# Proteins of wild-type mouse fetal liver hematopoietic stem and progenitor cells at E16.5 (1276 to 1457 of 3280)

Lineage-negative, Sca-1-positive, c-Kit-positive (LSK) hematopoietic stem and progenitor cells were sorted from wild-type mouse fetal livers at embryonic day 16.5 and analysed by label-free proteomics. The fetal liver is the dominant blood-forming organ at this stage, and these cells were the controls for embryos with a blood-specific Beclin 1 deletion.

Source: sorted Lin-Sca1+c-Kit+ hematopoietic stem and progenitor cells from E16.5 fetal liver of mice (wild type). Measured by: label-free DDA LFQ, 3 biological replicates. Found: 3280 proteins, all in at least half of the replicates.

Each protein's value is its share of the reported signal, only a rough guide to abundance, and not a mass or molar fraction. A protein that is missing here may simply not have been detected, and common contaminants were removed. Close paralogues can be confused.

Mettl26 – Methyltransferase-like 26 [Q9DCS2] [11 ppm]
Bcas3 – BCAS3 microtubule associated cell migration factor [Q8CCN5] [11 ppm]
Stfa1 – Stefin-1 [P35175] [11 ppm]
Pfdn5 – Prefoldin subunit 5 [Q9WU28] [11 ppm]
Dlst – Dihydrolipoyllysine-residue succinyltransferase component of 2-oxoglutarate dehydrogenase complex, mitochondrial [Q9D2G2] [11 ppm]
Ndufs4 – NADH dehydrogenase [ubiquinone] iron-sulfur protein 4, mitochondrial [Q9CXZ1] [11 ppm]
Gstm1 – Glutathione S-transferase Mu 1 [P10649] [11 ppm]
Eny2 – Transcription and mRNA export factor ENY2 [Q9JIX0] [11 ppm]
Tst – Thiosulfate sulfurtransferase [P52196] [11 ppm]
Wapl – Wings apart-like protein homolog [Q65Z40] [11 ppm]
Agpat3 – 1-acyl-sn-glycerol-3-phosphate acyltransferase gamma [Q9D517] [11 ppm, detected in 2 of 3]
Nup85 – Nuclear pore complex protein Nup85 [Q8R480] [11 ppm]
Exosc2 – Exosome complex component RRP4 [Q8VBV3] [11 ppm]
Cox7a2 – Cytochrome c oxidase subunit 7A2, mitochondrial [P48771] [11 ppm]
Atp2a3 – Sarcoplasmic/endoplasmic reticulum calcium ATPase 3 [Q64518] [11 ppm]
Acot7 – Cytosolic acyl coenzyme A thioester hydrolase [Q91V12] [11 ppm]
Cdo1 – Cysteine dioxygenase type 1 [P60334] [11 ppm]
Snx3 – Sorting nexin-3 [O70492] [11 ppm]
Sms – Spermine synthase [P97355] [11 ppm, detected in 2 of 3]
Sec13 – Protein SEC13 homolog [Q9D1M0] [11 ppm]
Nudcd1 – NudC domain-containing protein 1 [Q6PIP5] [11 ppm, detected in 2 of 3]
Grn – Progranulin [P28798] [11 ppm]
Psmb7 – Proteasome subunit beta type-7 [P70195] [11 ppm]
Hsd17b4 – Peroxisomal multifunctional enzyme type 2 [P51660] [11 ppm]
Srp54 – Signal recognition particle subunit SRP54 [P14576] [11 ppm]
Sacm1l – Phosphatidylinositol-3-phosphatase SAC1 [Q9EP69] [11 ppm]
Dbnl – Drebrin-like protein [Q62418] [11 ppm]
Atp8a1 – Phospholipid-transporting ATPase IA [P70704] [11 ppm, detected in 2 of 3]
Uchl3 – Ubiquitin carboxyl-terminal hydrolase isozyme L3 [Q9JKB1] [11 ppm]
Nup37 – Nucleoporin Nup37 [Q9CWU9] [11 ppm]
Adar – Double-stranded RNA-specific adenosine deaminase [Q99MU3] [11 ppm, detected in 2 of 3]
F5 – Coagulation factor V [O88783] [11 ppm]
Tmtc3 – Protein O-mannosyl-transferase TMTC3 [Q8BRH0] [11 ppm]
Hars1 – Histidine--tRNA ligase, cytoplasmic [Q61035] [11 ppm]
Eif4b – Eukaryotic translation initiation factor 4B [Q8BGD9] [11 ppm]
Twf2 – Twinfilin-2 [Q9Z0P5] [11 ppm]
Isyna1 – Inositol-3-phosphate synthase 1 [Q9JHU9] [11 ppm]
Rbm14 – RNA-binding protein 14 [Q8C2Q3] [10 ppm]
Cmtr1 – Cap-specific mRNA (nucleoside-2'-O-)-methyltransferase 1 [Q9DBC3] [10 ppm]
Thumpd1 – THUMP domain-containing protein 1 [Q99J36] [10 ppm]
Hebp1 – Heme-binding protein 1 [Q9R257] [10 ppm]
Nars1 – Asparagine--tRNA ligase, cytoplasmic [Q8BP47] [10 ppm]
Psmd5 – 26S proteasome non-ATPase regulatory subunit 5 [Q8BJY1] [10 ppm]
Tnpo1 – Transportin-1 [Q8BFY9] [10 ppm]
Csrp1 – Cysteine and glycine-rich protein 1 [P97315] [10 ppm]
Fip1l1 – Pre-mRNA 3'-end-processing factor FIP1 [Q9D824] [10 ppm]
Trim56 – E3 ubiquitin-protein ligase TRIM56 [Q80VI1] [10 ppm, detected in 2 of 3]
Rad54l – DNA repair and recombination protein RAD54-like [P70270] [10 ppm]
Msh6 – DNA mismatch repair protein Msh6 [P54276] [10 ppm]
Zwilch – Protein zwilch homolog [Q8R060] [10 ppm, detected in 2 of 3]
Myo9b – Unconventional myosin-IXb [Q9QY06] [10 ppm]
Myo1f – Unconventional myosin-If [P70248] [10 ppm]
Twf1 – Twinfilin-1 [Q91YR1] [10 ppm, detected in 2 of 3]
Ociad1 – OCIA domain-containing protein 1 [Q9CRD0] [10 ppm]
Casp8 – Caspase-8 [O89110] [10 ppm]
Sf3a2 – Splicing factor 3A subunit 2 [Q62203] [10 ppm]
Mgst3 – Glutathione S-transferase 3, mitochondrial [Q9CPU4] [10 ppm, detected in 2 of 3]
Mrps33 – Small ribosomal subunit protein mS33 [Q9D2R8] [10 ppm, detected in 2 of 3]
Cbr1 – Carbonyl reductase [NADPH] 1 [P48758] [10 ppm]
Siglec1 – Sialoadhesin [Q62230] [9.9 ppm, detected in 2 of 3]
Ostc – Oligosaccharyltransferase complex subunit OSTC [Q78XF5] [9.9 ppm]
Pgm2 – Phosphopentomutase [Q7TSV4] [9.9 ppm]
Trpm7 – Transient receptor potential cation channel subfamily M member 7 [Q923J1] [9.9 ppm]
Eif3k – Eukaryotic translation initiation factor 3 subunit K [Q9DBZ5] [9.9 ppm]
Gcn1 – Stalled ribosome sensor GCN1 [E9PVA8] [9.9 ppm]
Ppp1r12a – Protein phosphatase 1 regulatory subunit 12A [Q9DBR7] [9.9 ppm, detected in 2 of 3]
Tm9sf3 – Transmembrane 9 superfamily member 3 [Q9ET30] [9.9 ppm]
Trnt1 – CCA tRNA nucleotidyltransferase 1, mitochondrial [Q8K1J6] [9.9 ppm]
Ptgr3 – Prostaglandin reductase-3 [Q8BGC4] [9.9 ppm]
Tsen34 – tRNA-splicing endonuclease subunit Sen34 [Q8BMZ5] [9.8 ppm]
Mtr – Methionine synthase [A6H5Y3] [9.8 ppm]
Uhrf1 – E3 ubiquitin-protein ligase UHRF1 [Q8VDF2] [9.8 ppm]
Derl2 – Derlin-2 [Q8BNI4] [9.8 ppm]
Rfc3 – Replication factor C subunit 3 [Q8R323] [9.8 ppm]
Sympk – Symplekin [Q80X82] [9.8 ppm]
Arid1b – AT-rich interactive domain-containing protein 1B [E9Q4N7] [9.8 ppm]
Tbc1d4 – TBC1 domain family member 4 [Q8BYJ6] [9.8 ppm, detected in 2 of 3]
Sec61g – Protein transport protein Sec61 subunit gamma [P60060] [9.8 ppm]
Nup98 – Nuclear pore complex protein Nup98-Nup96 [Q6PFD9] [9.7 ppm]
Ppif – Peptidyl-prolyl cis-trans isomerase F, mitochondrial [Q99KR7] [9.7 ppm]
Washc2 – WASH complex subunit 2 [Q6PGL7] [9.7 ppm]
Wdr43 – WD repeat-containing protein 43 [Q6ZQL4] [9.7 ppm]
Surf1 – Surfeit locus protein 1 [P09925] [9.6 ppm]
Smc1a – Structural maintenance of chromosomes protein 1A [Q9CU62] [9.6 ppm]
Lasp1 – LIM and SH3 domain protein 1 [Q61792] [9.6 ppm]
Dsp – Desmoplakin [E9Q557] [9.6 ppm]
Nle1 – Notchless protein homolog 1 [Q8VEJ4] [9.6 ppm, detected in 2 of 3]
Akr1b7 – Aldo-keto reductase family 1 member B7 [P21300] [9.6 ppm]
Hal – Histidine ammonia-lyase [P35492] [9.6 ppm]
Fbxo3 – F-box only protein 3 [Q9DC63] [9.6 ppm]
Afg3l2 – Mitochondrial inner membrane m-AAA protease component AFG3L2 [Q8JZQ2] [9.6 ppm]
Pik3r6 – Phosphoinositide 3-kinase regulatory subunit 6 [Q3U6Q4] [9.6 ppm]
Thoc3 – THO complex subunit 3 [Q8VE80] [9.6 ppm, detected in 2 of 3]
Ppox – Protoporphyrinogen oxidase [P51175] [9.6 ppm]
Usp47 – Ubiquitin carboxyl-terminal hydrolase 47 [Q8BY87] [9.5 ppm]
Plaa – Phospholipase A-2-activating protein [P27612] [9.5 ppm]
Mkln1 – Muskelin [O89050] [9.5 ppm]
Hps5 – BLOC-2 complex member HPS5 [P59438] [9.5 ppm, detected in 2 of 3]
Pelo – Protein pelota homolog [Q80X73] [9.5 ppm, detected in 2 of 3]
Bcat2 – Branched-chain-amino-acid aminotransferase, mitochondrial [O35855] [9.5 ppm]
Adrm1 – Proteasomal ubiquitin receptor ADRM1 [Q9JKV1] [9.5 ppm]
Ero1a – ERO1-like protein alpha [Q8R180] [9.4 ppm]
Acyp1 – Acylphosphatase-1 [P56376] [9.4 ppm]
Nampt – Nicotinamide phosphoribosyltransferase [Q99KQ4] [9.4 ppm]
Gigyf2 – GRB10-interacting GYF protein 2 [Q6Y7W8] [9.4 ppm]
Suz12 – Polycomb protein Suz12 [Q80U70] [9.3 ppm]
Gys2 – Glycogen [starch] synthase, liver [Q8VCB3] [9.3 ppm, detected in 2 of 3]
Exosc3 – Exosome complex component RRP40 [Q7TQK4] [9.3 ppm]
Cdk6 – Cyclin-dependent kinase 6 [Q64261] [9.3 ppm]
Ndufs6 – NADH dehydrogenase [ubiquinone] iron-sulfur protein 6, mitochondrial [P52503] [9.3 ppm]
Bclaf1 – Bcl-2-associated transcription factor 1 [Q8K019] [9.3 ppm, detected in 2 of 3]
Riox1 – Ribosomal oxygenase 1 [Q9JJF3] [9.3 ppm, detected in 2 of 3]
Mrpl39 – Large ribosomal subunit protein mL39 [Q9JKF7] [9.3 ppm]
Farsb – Phenylalanine--tRNA ligase beta subunit [Q9WUA2] [9.2 ppm]
Add1 – Alpha-adducin [Q9QYC0] [9.2 ppm]
Wdr46 – WD repeat-containing protein 46 [Q9Z0H1] [9.2 ppm]
Gtf2e1 – General transcription factor IIE subunit 1 [Q9D0D5] [9.2 ppm]
Papss1 – Bifunctional 3'-phosphoadenosine 5'-phosphosulfate synthase 1 [Q60967] [9.2 ppm]
Armc10 – Armadillo repeat-containing protein 10 [Q9D0L7] [9.2 ppm]
Aars1 – Alanine--tRNA ligase, cytoplasmic [Q8BGQ7] [9.2 ppm]
Dnajc7 – DnaJ homolog subfamily C member 7 [Q9QYI3] [9.1 ppm]
Tra2a – Transformer-2 protein homolog alpha [Q6PFR5] [9.1 ppm]
Actr1a – Alpha-centractin [P61164] [9.1 ppm]
Atp5if1 – ATPase inhibitor, mitochondrial [O35143] [9.1 ppm]
Crk – Adapter molecule crk [Q64010] [9.1 ppm]
Psmb4 – Proteasome subunit beta type-4 [P99026] [9.1 ppm]
Fmo1 – Flavin-containing monooxygenase 1 [P50285] [9.1 ppm]
Ecm1 – Extracellular matrix protein 1 [Q61508] [9 ppm, detected in 2 of 3]
Igbp1 – Immunoglobulin-binding protein 1 [Q61249] [9 ppm]
Rsu1 – Ras suppressor protein 1 [Q01730] [9 ppm]
Prpf40a – Pre-mRNA-processing factor 40 homolog A [Q9R1C7] [9 ppm]
Sil1 – Nucleotide exchange factor SIL1 [Q9EPK6] [9 ppm]
Aldh16a1 – Aldehyde dehydrogenase family 16 member A1 [Q571I9] [8.9 ppm]
Prcp – Lysosomal Pro-X carboxypeptidase [Q7TMR0] [8.9 ppm]
Myo1e – Unconventional myosin-Ie [E9Q634] [8.9 ppm]
Arid4a – AT-rich interactive domain-containing protein 4A [F8VPQ2] [8.9 ppm]
Wnk1 – Serine/threonine-protein kinase WNK1 [P83741] [8.9 ppm]
Ptbp3 – Polypyrimidine tract-binding protein 3 [Q8BHD7] [8.9 ppm]
Ngp – Neutrophilic granule protein [O08692] [8.8 ppm]
Dctn1 – Dynactin subunit 1 [O08788] [8.8 ppm]
Otub1 – Ubiquitin thioesterase OTUB1 [Q7TQI3] [8.8 ppm]
Adprs – ADP-ribosylhydrolase ARH3 [Q8CG72] [8.8 ppm]
Selenoh – Selenoprotein H [Q3UQA7] [8.8 ppm, detected in 2 of 3]
Ebp – 3-beta-hydroxysteroid-Delta(8),Delta(7)-isomerase [P70245] [8.8 ppm]
Gstz1 – Maleylacetoacetate isomerase [Q9WVL0] [8.8 ppm, detected in 2 of 3]
Enpp3 – Ectonucleotide pyrophosphatase/phosphodiesterase family member 3 [Q6DYE8] [8.8 ppm, detected in 2 of 3]
Vps35 – Vacuolar protein sorting-associated protein 35 [Q9EQH3] [8.7 ppm]
Tbrg4 – FAST kinase domain-containing protein 4 [Q91YM4] [8.7 ppm]
Wdr76 – WD repeat-containing protein 76 [A6PWY4] [8.7 ppm]
Erbin – Erbin [Q80TH2] [8.7 ppm, detected in 2 of 3]
Atl2 – Atlastin-2 [Q6PA06] [8.7 ppm]
Rnaseh2a – Ribonuclease H2 subunit A [Q9CWY8] [8.7 ppm]
Ndufa5 – NADH dehydrogenase [ubiquinone] 1 alpha subcomplex subunit 5 [Q9CPP6] [8.7 ppm]
Apbb1ip – Amyloid beta A4 precursor protein-binding family B member 1-interacting protein [Q8R5A3] [8.7 ppm]
Rfc4 – Replication factor C subunit 4 [Q99J62] [8.6 ppm]
Ndufs5 – NADH dehydrogenase [ubiquinone] iron-sulfur protein 5 [Q99LY9] [8.6 ppm]
Cops7a – COP9 signalosome complex subunit 7a [Q9CZ04] [8.6 ppm]
Sec11a – Signal peptidase complex catalytic subunit SEC11A [Q9R0P6] [8.6 ppm, detected in 2 of 3]
Qtrt1 – Queuine tRNA-ribosyltransferase catalytic subunit 1 [Q9JMA2] [8.6 ppm]
Dus3l – tRNA-dihydrouridine(47) synthase [NAD(P)(+)]-like [Q91XI1] [8.5 ppm]
Pfdn2 – Prefoldin subunit 2 [O70591] [8.5 ppm]
Elmo1 – Engulfment and cell motility protein 1 [Q8BPU7] [8.5 ppm]
Dnaja3 – DnaJ homolog subfamily A member 3, mitochondrial [Q99M87] [8.5 ppm]
Nop53 – Ribosome biogenesis protein NOP53 [Q8BK35] [8.5 ppm]
Snap23 – Synaptosomal-associated protein 23 [O09044] [8.5 ppm]
Metap2 – Methionine aminopeptidase 2 [O08663] [8.5 ppm]
Prpf31 – U4/U6 small nuclear ribonucleoprotein Prp31 [Q8CCF0] [8.5 ppm]
Gspt1 – Eukaryotic peptide chain release factor GTP-binding subunit ERF3A [Q8R050] [8.5 ppm]
Inpp1 – Inositol polyphosphate 1-phosphatase [P49442] [8.4 ppm]
Upf1 – Regulator of nonsense transcripts 1 [Q9EPU0] [8.4 ppm]
Nmral1 – NmrA-like family domain-containing protein 1 [Q8K2T1] [8.4 ppm]
Napa – Alpha-soluble NSF attachment protein [Q9DB05] [8.4 ppm]
Slc25a11 – Mitochondrial 2-oxoglutarate/malate carrier protein [Q9CR62] [8.4 ppm]
Mff – Mitochondrial fission factor [Q6PCP5] [8.3 ppm]
Guf1 – Translation factor Guf1, mitochondrial [Q8C3X4] [8.3 ppm, detected in 2 of 3]
Gss – Glutathione synthetase [P51855] [8.3 ppm]
Rogdi – Protein rogdi homolog [Q3TDK6] [8.3 ppm]
Mmachc – Cyanocobalamin reductase / alkylcobalamin dealkylase [Q9CZD0] [8.3 ppm]
Cers2 – Ceramide synthase 2 [Q924Z4] [8.3 ppm]
Gripap1 – GRIP1-associated protein 1 [Q8VD04] [8.2 ppm]
Mecr – Enoyl-[acyl-carrier-protein] reductase, mitochondrial [Q9DCS3] [8.2 ppm, detected in 2 of 3]
Trmt11 – tRNA (guanine(10)-N(2))-methyltransferase TRMT11 [Q9CWH5] [8.2 ppm, detected in 2 of 3]